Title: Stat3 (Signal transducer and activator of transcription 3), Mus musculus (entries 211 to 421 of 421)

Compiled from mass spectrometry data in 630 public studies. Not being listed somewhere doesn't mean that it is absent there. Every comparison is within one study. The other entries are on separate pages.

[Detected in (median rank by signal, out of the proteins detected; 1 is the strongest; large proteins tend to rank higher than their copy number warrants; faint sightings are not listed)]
• inhibitory forebrain neurons: no. 1900 of 3800 (1 study)
• forearm bone: no. 2500 of 6400 (1 study)
• MEF cells: no. 2200 of 5100 (1 study)
• corpus callosum: no. 2300 of 5100 (2 studies, 1600 to 2900)
• sublingual gland: no. 2000 of 3900 (1 study)
• LLC cells: no. 2400 of 5500 (1 study)
• subcutaneous white adipose tissue: no. 2500 of 6100 (3 studies, 2300 to 2600)
• B16 cells: no. 2400 of 5600 (1 study)
• calvaria: no. 2200 of 4600 (1 study)
• sperm: no. 2200 of 4600 (2 studies, 2000 to 2400)
• gonadal adipose tissue: no. 2600 of 6400 (1 study)
• submandibular gland: no. 2100 of 3900 (1 study)
• pelvis: no. 2600 of 6100 (1 study)
• brown adipose tissue: no. 2200 of 4500 (8 studies, middle half 2000 to 2600)
• cortical neurons (Mus musculus with West Nile virus): no. 2300 of 4800 (1 study)
• osteoclasts: no. 2000 of 3400 (1 study)
• hippocampus: no. 2400 of 4800 (15 studies, middle half 2000 to 3200)
• bEnd.3 cells: no. 2500 of 5300 (2 studies, 2200 to 2800)
• quadriceps muscle: no. 2200 of 4200 (2 studies, 1400 to 3000)
• kidney medullary cells: no. 2200 of 4200 (1 study)
• femur: no. 2700 of 6200 (1 study)
• MH22a cells: no. 2800 of 6300 (1 study)
• cortical GFP-negative cells: no. 2400 of 4700 (1 study)
• CLU177 cells: no. 2200 of 4100 (1 study)
• testis: no. 2600 of 5500 (8 studies, middle half 1800 to 3000)
• round spermatids: no. 2700 of 6100 (2 studies, 2300 to 3200)
• 3T3-L1 adipocytes: no. 1900 of 3000 (1 study)
• blood basophils: no. 2100 of 3700 (1 study)
• Hepa 1-6 cells: no. 3100 of 7800 (1 study)
• immortalized bone marrow-derived macrophages: no. 2500 of 5100 (3 studies, 340 to 3200)
• neuroblastoma tumor: no. 3200 of 8200 (2 studies, 2700 to 3700)
• cardiac outflow tract: no. 2800 of 6200 (1 study)
• MIN6 cells: no. 2700 of 5600 (2 studies, 1600 to 3700)
• fetal liver HSPCs: no. 2200 of 3800 (1 study)
• cerebral cortex: no. 3000 of 6800 (3 studies, 2400 to 3400)
• spinal cord: no. 2100 of 3500 (3 studies, 1800 to 3000)
• retina: no. 2900 of 6100 (5 studies, 1800 to 4000)
• brain: no. 2900 of 6000 (27 studies, middle half 2200 to 3500)
• striatum: no. 3200 of 7200 (4 studies, 2800 to 3900)
• cancer-associated fibroblasts: no. 2800 of 5500 (1 study)
• BMA3.1A7 cells: no. 2900 of 5500 (1 study)
• embryo head: no. 3400 of 7400 (1 study)
• cerebellum: no. 3200 of 6600 (3 studies, 3100 to 4600)
• CGR8 cells: no. 3100 of 6000 (1 study)
• nucleus accumbens: no. 3000 of 5400 (1 study)
• cortex: no. 3300 of 6700 (1 study)
• neocortex: no. 2900 of 5100 (1 study)
• midbrain: no. 2900 of 5100 (1 study)
• neural retina: no. 3300 of 6200 (2 studies, 2400 to 4100)
• hepatoma cells: no. 3900 of 8600 (1 study)
• neural progenitor cells: no. 2900 of 4600 (2 studies, 920 to 4800)
• intestinal organoids: no. 2900 of 4600 (1 study)
• small intestine epithelium: no. 3000 of 4900 (1 study)
• kidney tubules: no. 3400 of 6100 (2 studies, 3100 to 3600)
• pancreatic cancer organoids: no. 3100 of 5100 (1 study)
• cortical neurons: no. 3100 of 4900 (3 studies, 2400 to 3500)
• RAW264.7 cells: no. 3300 of 5300 (3 studies, 1400 to 3300)
• mIMCD-3 cells: no. 3200 of 5100 (2 studies, 3200 to 3300)
• small cell lung cancer cells: no. 3500 of 5700 (1 study)
• primary myoblasts: no. 3600 of 6000 (1 study)
• primary neurons: no. 4500 of 9200 (1 study)
• pancreatic cancer cells: no. 4100 of 7100 (1 study)
• J774A.1 cells: no. 3800 of 5900 (1 study)

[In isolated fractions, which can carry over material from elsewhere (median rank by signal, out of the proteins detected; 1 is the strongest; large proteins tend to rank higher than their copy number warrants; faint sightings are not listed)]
• liver, extracellular matrix: no. 160 of 2800 (1 study)
• primary myoblasts, cytoplasm: no. 280 of 3800 (1 study)
• heart, membranes: no. 620 of 4900 (1 study)
• heart left ventricle, soluble fraction: no. 720 of 5500 (1 study)
• bone marrow, cytoplasm: no. 980 of 7300 (1 study)
• induced regulatory T cells, cell surface: no. 560 of 2400 (1 study)
• liver, post-nuclear supernatant: no. 870 of 3800 (1 study)
• liver, cytoplasm: no. 1200 of 6600 (1 study)
• stem cells, chromatin: no. 1100 of 4600 (1 study)
• lung, extracellular vesicles: no. 970 of 3600 (1 study)
• lung, nuclear extract: no. 1400 of 7400 (1 study)
• bone marrow neutrophils, neutrophil extracellular traps: no. 1100 of 4600 (1 study)
• early differentiated embryonic stem cells, chromatin: no. 1100 of 4200 (1 study)
• brain microvessels, microvascular fragments: no. 1600 of 9100 (1 study)
• MH-S cells, extracellular vesicles: no. 1100 of 4300 (1 study)
• embryonic stem cells, chromatin: no. 1300 of 5600 (2 studies, 850 to 1800)
• liver, nuclear extract: no. 1600 of 6500 (1 study)
• C2C12 cells, cytoplasm: no. 1900 of 6900 (1 study)
• gonadal white adipocytes, culture medium: no. 1900 of 6900 (1 study)
• bone marrow, membranes: no. 2300 of 8500 (1 study)

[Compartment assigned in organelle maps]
• cytoplasm: liver

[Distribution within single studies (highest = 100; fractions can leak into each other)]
• right atrium 100, left atrium 93, right ventricle 62, left ventricle 48
• liver 100, kidney 45, brain 39
• spleen 100, thymus 40, lung 18
• cultured microglia 100, microglia 66, BV-2 cells 34
• liver 100, kidney 60, brain 48
• lung 100, bone marrow 64, spleen 61, stomach 58, down to brain 24
• sciatic nerve 100, dorsal root ganglion 56, paw skin 55, dorsal spinal cord 24
• fractions of neural stem cells: cytosol 100, whole 73, nucleus 32

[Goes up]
• primary B cells from mouse lymph nodes, activated in culture; LPS + IL-4 stimulation vs naive: 1.6-fold (n=3)
• splenic CD23+ B cells from mice, purified and stimulated in vitro; TLR9 ligand added vs none, in wild-type B cells stimulated with anti-IgM and anti-CD40: 1.7-fold (n=4)
• splenic CD23+ B cells from mice, purified and stimulated in vitro; TLR9 ligand added vs none, in Rock1 knockout B cells stimulated with anti-IgM and anti-CD40: 1.7-fold (n=4)
• B cells purified from lymph nodes of adult C57BL/6 mice; anti-IgM + anti-CD40 (40 h) vs naive: 1.9-fold (n=3)
• bone marrow-derived macrophages differentiated in vitro with M-CSF from C57BL/6J mice; LPS (10 ng/ml, 24 h) vs untreated: 1.9-fold (n=4)
• bone marrow-derived macrophages from C57BL/6 mice differentiated in culture with M-CSF; LPS and IFN-gamma (M1-like) vs IL-4 (M2-like) polarisation: 3.6-fold (n=3)
• C2C12 mouse myoblast cells; Zbed6 knockout vs wild type: 1.6-fold
• FFPE colon tissue of mice; DSS colitis vs untreated: 1.8-fold (n=3)
• corpus callosum of mice; lysolecithin lesion at 7 dpi vs no injection: 1.8-fold (n=4)
• corpus callosum of mice; lysolecithin lesion at 14 dpi vs no injection: 2.1-fold (n=5)
• distal colon of mice; treated vs untreated: 1.5-fold (n=8)
• mouse embryonic fibroblasts and early iPSC colonies during reprogramming with Yamanaka factors; day 3 vs day 0 of reprogramming, CYLD-deficient: 1.6-fold (n=3)
• epididymal visceral white adipose tissue of mice; 8 weeks high-fat diet vs 8 weeks regular chow: 1.9-fold (n=5)
• epididymal visceral white adipose tissue of mice; 4 weeks high-fat diet then 4 weeks chow vs 8 weeks regular chow: 1.8-fold (n=5)
• gastrocnemius muscle of adult male mice; COX10 knockout vs wild type: 1.6-fold (n=3)
• mouse H2.35 liver epithelial cells; 10 µM remdesivir vs infected DMSO control: 5.4-fold (n=3)
• hippocampus of adult male C57BL/6N mice; pilocarpine-induced status epilepticus vs mock treatment, both 24 h after, diazepam given to both: 1.3-fold (n=4)
• hippocampus of female mice; Tg-SwDI vs wild type, both placebo treated: 1.3-fold (n=4)
• neutrophils differentiated from mouse Hoxb8 cells for 4 days vs mouse Hoxb8 cell-derived progenitors, before differentiation; day 4 neutrophils vs day 0 progenitors, control cells: 1.6-fold (n=3)
• mini-gut organoids grown from mouse Lgr5+ intestinal stem cells in Matrigel; differentiated enterocyte-like state (Wnt inhibition with IWP-2) vs crypt-like state (Wnt stimulation with CHIR99021): 1.8-fold (n=3)
• mini-gut organoids grown in Matrigel from mouse Lgr5+ intestinal stem cells; differentiated (Wnt inhibition, IWP-2) vs crypt-like (Wnt stimulation, CHIR99021): 1.8-fold (n=3)
• kidney of adult mice; unilateral ureteral obstruction vs sham operation: 24-fold (n=5)
• kidney of adult male C57BL/6 mice; sepsis-associated acute kidney injury vs sepsis without kidney injury, both 24 h after LPS: 2.4-fold (n=6)
• kidney of male mice; ischemia-reperfusion injury vs sham, both on control diet: 1.5-fold (n=3)
• kidney of male mice; ischemia-reperfusion injury vs sham, both on methionine-deprived diet: 1.6-fold (n=3)
• extracted fraction of kidneys from mice; Pkd1nl/nl vs wild type: quantified only in Pkd1 nl/nl (n=4)
• mouse kidney medullary (KM) cells; ethanol vs untreated, in wild-type cells: 2.9-fold (n=3)
• mouse kidney medullary (KM) cells; ethanol vs untreated, in Bbs4 knockout cells: 3.3-fold (n=3)
• liver of mice; HPRT1 DsiRNA lipid nanoparticles vs no lipid nanoparticles, wild type: 1.9-fold (n=3)
• liver of mice; HPRT1 DsiRNA lipid nanoparticles vs no lipid nanoparticles, LDLR knockout: 2-fold (n=3)
• liver of mice; old (19-21 months) vs young adult (3-4 months): 1.8-fold (n=5)
• liver of adult male CD2F1 mice; C26 tumour-bearing cachexia vs PBS control, both vehicle-treated: 2.2-fold (n=4)
• quiescent primary lung fibroblasts from mice, grown to confluence in culture; 32 °C vs 37 °C, both in 350 mOsm/l medium: 1.6-fold (n=2)
• mouse macrophages in culture; Neisseria OMVs (50 µg/mL, 24 h) vs PBS: 3.1-fold (n=3)
• macrophages differentiated in culture from mouse Hoxb8 progenitors with M-CSF; LPS (100 ng/ml, 24 h) vs untrained: 1.9-fold (n=4)
• macrophages differentiated in culture from mouse Hoxb8 progenitors with M-CSF; poly(I:C) (10 µg/ml, 24 h) vs untrained: 2.2-fold (n=4)
• oocyte-like cells (mini-oocytes) induced in culture from mouse embryonic stem cells vs fully grown oocytes collected from ovaries of mice; 4F mini-oocytes (day 21) vs in vivo fully grown oocytes: 2-fold (n=3)
• neural retina of mice at postnatal day 18; rd10 (vehicle-treated) vs normal C57BL/6J: 1.8-fold (n=4)
• NIH 3T3 mouse fibroblasts; hydrogen peroxide-induced senescence vs untreated: 2.8-fold (n=4)
• phagosomes isolated from RAW264.7 mouse macrophages; IFN-γ activation vs resting: 4.7-fold (n=3)
• RAW264.7-Dox-Cas9 mouse macrophage cells with Cas9 induced by doxycycline; LPS vs untreated, in ROSA control knockout cells: 1.6-fold (n=3)
• retina of Gpatch11 wild-type and mutant mice, total lysate (input); homozygous Gpatch11 exon 4 deletion mutant vs wild type: 3.7-fold (n=4)
• neural retina of mice; AdipoR1 knockout vs wild type: quantified only in AdipoR1 KO retina (n=6)
• retina of mice; Ddx41 KI/KI knock-in vs wild type: 1.6-fold (n=3)
• right ventricle of adult mice; high-fat diet, L-NAME and chronic hypoxia vs standard chow diet: 1.5-fold (n=4)
• back skin of adult mice; imiquimod with vehicle gel vs vehicle gel only: 1.7-fold (n=6)
• spleen of C57BL/6J mice; 4 weeks vs 1 week of age: 1.8-fold (n=10)
• testis of 11-month-old male mice; human aromatase overexpression (AROM+) vs wild type: 2.3-fold (n=3)
• testes of adult mice; Mov10l1 conditional knockout vs littermate control: 2.5-fold (n=5)
• testis of six-week-old male C57 mice; NHWD870 (4 mg/kg, 3 weeks) vs untreated: 1.3-fold (n=3)

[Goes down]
• conditioned medium of lethally irradiated mouse 3T3-J2 fibroblast feeder cells; low-quality vs standard-quality feeder layer, medium at 16 h: quantified only in SQ 16 h (n=3)
• blastocysts from C57BL/6J female x PWK/PhJ male mice, cultured in vitro from 8-cell embryos vs full-grown oocytes of C57BL/6J female mice; blastocyst vs full-grown oocyte: 1.6-fold (n=2)
• mouse C3H10T1/2 cells; Acly shRNA knockdown vs control: 1.6-fold (n=3)
• activated CD8+ T cells from mice; NAE1 knockout vs wild type: 1.8-fold (n=4)
• EpCAM+ colonic epithelial cells sorted from distal colon of C57BL/6 mice; wild-type C. rodentium-attached cells (6 dpi) vs uninfected: 1.5-fold (n=3)
• EpCAM+ colonic epithelial cells sorted from distal colon of C57BL/6 mice; CRM12 C. rodentium-attached cells (6 dpi) vs uninfected: 1.7-fold (n=3)
• cultured mouse cells with mutant ZNG1 vs cultured mouse cells with wild-type ZNG1; ZNG1 mutant vs wild type, both with Beng50: 2.3-fold (n=4)
• mouse embryonic stem cells (E14TG2a) differentiated towards epiblast-like cells; 24 h of epiblast-like cell induction vs untreated: 2.5-fold (n=4)
• mouse embryonic stem cells (E14TG2a) differentiated towards epiblast-like cells; 48 h of epiblast-like cell induction vs untreated: 6-fold (n=4)
• mouse embryonic stem cells (E14TG2a) differentiated towards epiblast-like cells; 72 h of epiblast-like cell induction vs untreated: 15-fold (n=4)
• mouse E14Tg2a embryonic stem cells; epiblast-like stem cells (72 h) vs 2iL ground state: 1.9-fold (n=3)
• epiblast-like cells differentiated for 48 h from mouse J1 embryonic stem cells vs naive mouse J1 embryonic stem cells cultured in 2i/LIF; epiblast-like cells (48 h differentiation) vs naive embryonic stem cells, both wild type: 2.7-fold (n=3)
• mouse embryonic stem cell-derived gastruloids; 48 h vs 0 h: 2.1-fold (n=3)
• mouse embryonic stem cell-derived gastruloids; 72 h vs 0 h: 3.5-fold (n=3)
• mouse embryonic stem cell-derived gastruloids; 96 h vs 0 h: 3-fold (n=3)
• mouse embryonic stem cell-derived gastruloids; 120 h vs 0 h: 3.5-fold (n=3)
• mouse Hepa1-6 hepatoma cells; 6-AN/Cys@ZIF-8 (24 h) vs untreated: 2-fold (n=4)
• matrix vesicles isolated from extracellular matrix of MC3T3-E1 mouse osteoblast cultures; day 21 vs day 7 of osteogenic differentiation: 1.4-fold (n=3)
• mouse embryonic fibroblast (MEF) cells; osmotic stress (sucrose 450 mosm/L, 24 h) vs control medium, both mock transfected: 1.8-fold (n=5)
• naive CD4+ T cells purified from spleens of mice; 24 h activation with anti-CD3/CD28 vs resting, young mice: 1.8-fold (n=3)
• neocortex lysate of CD-1 mice; E15.5 vs E14: 2.2-fold (n=3)
• oocytes isolated from mouse ovaries; postnatal day 10 vs day 5: 2-fold (n=6)
• primary hepatocytes isolated from liver of adult male C57BL/6NTac mice and 2D-cultured vs liver of adult male C57BL/6NTac mice; 24 h 2D culture of primary hepatocytes vs whole liver: 2.6-fold (n=8)
• in vitro cultured undifferentiated spermatogonia from mouse testis; retinoic acid (36 h) vs untreated: 1.4-fold (n=3)

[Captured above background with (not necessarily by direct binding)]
• Strep-Tactin pull-downs from long-term expanded primary CD4+ T cells of C57BL/6 mice; CD6-Strep-tag pull-down vs untagged wild-type control, both treated 300 s with pervanadate: 2.5-fold (n=9)
• Strep-Tactin pull-downs from short-term expanded primary CD4+ T cells of mice; CD5-OST pull-down vs wild-type control pull-down, anti-CD3 and anti-CD4 stimulation for 120 s: 3.6-fold (n=3)
• Strep-Tactin pull-downs from short-term expanded primary CD4+ T cells of mice; CD5-OST pull-down vs wild-type control pull-down, pervanadate for 300 s: 5.8-fold (n=3)
• anti-GR ChIP pull-downs from mouse embryonic fibroblasts; anti-GR pull-down vs IgG pull-down, in wild-type cells: quantified only in wild-type GR (n=3)
• streptavidin pull-downs of BirA*-fusion proximity labeling in mouse embryonic fibroblasts (MEFs); BirA*-Roquin-1 pull-down vs BirA* alone: 5-fold (n=4)
• anti-FLAG pull-downs from Atg7 knockout mouse embryonic fibroblasts; ATG7(2) pull-down vs empty vector pull-down: 2.1-fold (n=3)
• anti-TET1 ChIP-MS pull-downs from mouse embryonic stem cells grown in serum plus LIF; TET1 pull-down from wild-type cells vs Tet1 knockout cells: quantified only in wild type (n=3)
• control-antibody and anti-ESRRB chromatin immunoprecipitates from crosslinked mouse E14 embryonic stem cells; anti-ESRRB IP vs control antibody IP, asynchronous cells: quantified only in Asyn ESRRB IP (n=3)
• streptavidin pull-downs from mouse IMCD3 cells expressing BioID2 fusion constructs; cilia-targeted BioID2 vs BioID2 alone, in Dlg1 knockout cells: 2.2-fold (n=6, technical repeats)
• streptavidin pull-downs from plantar paw skin of adult mice fed biotin water; Advillin-Cre TurboID vs Cre-negative control, both given biotin water: quantified only in TurboID peripheral terminals (n=9)
• streptavidin pull-downs from prostate of mice; Avi-PLEKHS1 pull-down vs untagged control pull-down, Pten knockout: 2.1-fold (n=3)
• streptavidin BioID pull-downs from doxycycline-induced BirA* fusion-expressing mouse RAW 264.7 macrophages; STAT1-BirA* vs BirA*-NLS control, untreated: 6.5-fold (n=3)

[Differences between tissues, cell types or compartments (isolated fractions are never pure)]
• Mus musculus; isolated brain endothelial cells vs full brain tissue: 3.1-fold higher (n=4)
• Mus musculus; dorsal spinal cord vs dorsal root ganglia: 2.4-fold lower (n=6)
• Mus musculus nuclear extract; kidney vs liver, ZT4: 2.3-fold lower (n=3)
• Mus musculus nuclear extract; kidney vs liver, ZT7: 2.6-fold lower (n=3)
• heart tissue of mice; left atrium vs left ventricle: 1.9-fold higher (n=3)
• hepatocytes sorted by CD73 and E-cadherin from mouse liver; lobule layer 8 vs lobule layer 1: 2.5-fold higher (n=5)
• Mus musculus; liver vs brain: 2.6-fold higher (n=2)
• Mus musculus; liver vs brain: 2-fold higher (n=2)
• mouse neural stem cells; nucleus vs cytosol: 3.2-fold lower (n=4)
• Mus musculus; preCFU-E vs preMegE, both wild type: 1.9-fold lower (n=3)
• heart tissue of mice; right atrium vs right ventricle: 1.6-fold higher (n=3)
• Mus musculus T-cell blasts; exosomes vs parental cell lysate: 2.7-fold lower (n=3)
• Mus musculus T-cell blasts; TIS vs parental cell lysate: 2.6-fold lower (n=3)
• Mus musculus T-cell blasts; CD8+ vs CD4+ T-cell blast lysate: 1.6-fold higher (n=3)
• Mus musculus; thymus vs spleen: 2.9-fold lower (n=3)

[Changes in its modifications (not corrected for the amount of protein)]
• S727 phosphorylation (P42227): 3T3-L1 adipocytes differentiated in culture from fibroblasts; insulin stimulation vs no insulin, both untreated: 3.4-fold higher (n=4)
• S727 phosphorylation (P42227): mouse 3T3-L1 adipocytes differentiated in culture; insulin (100 nM, 10 min) vs no insulin, in control cells: 3.9-fold higher (n=6)
• S727 phosphorylation (P42227): mouse 3T3-L1 adipocytes differentiated in culture; insulin (100 nM, 10 min) vs no insulin, in dexamethasone-treated cells: 3.9-fold higher (n=4)
• S727 phosphorylation (P42227): mouse 3T3-L1 adipocytes differentiated in culture; insulin (100 nM, 10 min) vs no insulin, in MPQ-treated cells: 3.6-fold higher (n=4)
• S727 phosphorylation (P42227): mouse 3T3-L1 adipocytes differentiated in culture; insulin (100 nM, 10 min) vs no insulin, in antimycin A-treated cells: 3-fold higher (n=4)
• S727 phosphorylation (P42227): mouse 3T3-L1 adipocytes differentiated in culture; chronic insulin vs untreated, both insulin-stimulated: 2.8-fold lower (n=4)
• S727 phosphorylation (P42227): mouse Ba/F3 pro-B cells expressing JAK2; JAK2 V617F vs wild-type JAK2, both untreated: 4-fold higher (n=4)
• S727 phosphorylation (P42227): quiescent primary lung fibroblasts from mice, grown to confluence in culture; 32 °C vs 37 °C, both in 350 mOsm/l medium: 1.4-fold higher (n=2)
• S727 phosphorylation (P42227): mouse NMuMG mammary epithelial cells stably expressing the indicated construct; Fgfr2 lacking exon 18 overexpression vs GFP: 1.6-fold higher (n=4)
• T716 phosphorylation (P42227): mouse 3T3-L1 adipocytes differentiated in culture; insulin (100 nM, 10 min) vs no insulin, in antimycin A-treated cells: 3.9-fold higher (n=4)
• T716 phosphorylation (P42227): mouse 3T3-L1 adipocytes differentiated in culture; chronic insulin vs untreated, both insulin-stimulated: 2.5-fold lower (n=4)
• T716 phosphorylation (P40763): Erk1-knockout, Erk2-null mouse embryonic stem cells expressing analogue-sensitive Erk2 Q103A and inducible cRAF-ErT2; 4OHT induction of cRAF-ErT2 (2 h) vs non-induced, both with DMSO: 1.6-fold higher (n=3)
• T716 phosphorylation (P40763): Erk1-knockout, Erk2-null mouse embryonic stem cells expressing analogue-sensitive Erk2 Q103A and inducible cRAF-ErT2; 1-NM-PP1 vs DMSO pretreatment, both with 4OHT induction: 1.5-fold lower (n=3)
• T721 phosphorylation (P42227): mouse 3T3-L1 adipocytes differentiated in culture; insulin (100 nM, 10 min) vs no insulin, in control cells: 6.7-fold higher (n=6)
• Y705 phosphorylation (P42227): ULK1/ULK2 double knockout mouse embryonic fibroblasts; HBSS starvation (1 h) vs fed DMEM, in ULK1-re-expressing cells: 5.1-fold lower (n=5)
• Y705 phosphorylation (P40763): Erk1-knockout, Erk2-null mouse embryonic stem cells expressing analogue-sensitive Erk2 Q103A and inducible cRAF-ErT2; 4OHT induction of cRAF-ErT2 (2 h) vs non-induced, both with DMSO: 1.8-fold lower (n=3)
• Y705 phosphorylation (P42227): quiescent primary lung fibroblasts from mice, grown to confluence in culture; 450 mOsm/l medium vs 350 mOsm/l control, both at 37 °C: 1.9-fold higher (n=2)
• Y705 phosphorylation (P42227): quiescent primary lung fibroblasts from mice, grown to confluence in culture; 32 °C vs 37 °C, both in 350 mOsm/l medium: 1.4-fold higher (n=2)